Proximity proteome of an RNA-binding-deficient ZFP36L1-APEX2 fusion versus GFP-APEX2 in human HEK293T cells

ZFP36L1 is a tristetraprolin-family RNA-binding protein that uses two tandem zinc fingers to bind AU-rich elements in mRNAs and promote their decay. Here a ZFP36L1 version with mutated zinc fingers, which cannot bind RNA, was fused to the peroxidase APEX2 and induced with doxycycline in HEK293T cells. Activated APEX2 tags nearby proteins with biotin, and these were captured on streptavidin beads. A GFP-APEX2 fusion, which labels diffusely in the cell, served as the background control.

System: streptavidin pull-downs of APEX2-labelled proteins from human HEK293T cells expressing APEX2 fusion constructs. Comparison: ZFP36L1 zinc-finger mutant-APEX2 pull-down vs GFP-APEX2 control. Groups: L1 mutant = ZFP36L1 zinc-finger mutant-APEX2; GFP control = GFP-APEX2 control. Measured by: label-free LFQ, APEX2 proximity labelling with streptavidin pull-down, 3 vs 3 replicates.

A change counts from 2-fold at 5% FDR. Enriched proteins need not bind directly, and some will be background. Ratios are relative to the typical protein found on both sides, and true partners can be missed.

Of 3753 proteins compared, 15 were enriched.

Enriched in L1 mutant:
2,4-dienoyl-CoA reductase [(3E)-enoyl-CoA-producing], mitochondrial (DECR1): 4.2×; Alsin (ALS2): 2.9×; Metallothionein-1X (MT1X): 2.8×; Cingulin (CGN): 2.7×; UV excision repair protein RAD23 homolog B (RAD23B): 2.5×; Capping protein-inhibiting regulator of actin dynamics (CRACD): 2.4×; Signal-induced proliferation-associated 1-like protein 3 (SIPA1L3): 2.4×; Rho guanine nucleotide exchange factor 40 (ARHGEF40): 2.4×; Unconventional myosin-Ic (MYO1C): 2.3×; Tubulin alpha-4A chain (TUBA4A): 2.2×; Signal transducer and activator of transcription 2 (STAT2): 2.1×; E3 ubiquitin-protein ligase NEDD4 (NEDD4): 2.1×; Kinesin-like protein KIF24 (KIF24): 2×.

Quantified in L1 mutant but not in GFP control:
mRNA decay activator protein ZFP36L1 (Zfp36l1): 3/3 replicates; Phosphoprotein associated with glycosphingolipid-enriched microdomains 1 (PAG1): 3/3 replicates.

The proteins labelled more by the mutant fusion are mostly cytoplasmic and cortical, including the tight-junction protein cingulin, the actin motor MYO1C, the Rho exchange factor ARHGEF40 and the ubiquitin ligase NEDD4. This suggests the RNA-binding-deficient protein sits mainly in the cytoplasm near the cell periphery. Because the control is a diffusely located GFP fusion, enrichment here partly reflects where each bait sits in the cell, not only specific binding.